**Drosophila melanogaster KFase (Kynurenine formamidase)**

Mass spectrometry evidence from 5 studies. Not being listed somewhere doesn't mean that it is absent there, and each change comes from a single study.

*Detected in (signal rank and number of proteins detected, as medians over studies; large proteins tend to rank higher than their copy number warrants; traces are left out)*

• head	#1300 of 5300 (3 studies, 1200 to 2200)
• prepupa	#1900 of 6900 (1 study)
• larva	#2000 of 5100 (2 studies, 1700 to 2400)

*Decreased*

• fat body of third instar Drosophila melanogaster larvae; POLγ exonuclease-deficient mtDNA mutator vs tamas wild-type control: 2.1× (n=4)
• whole third instar Drosophila melanogaster larvae; POLγ exonuclease-deficient mtDNA mutator vs tamas wild-type control: 2× (n=4)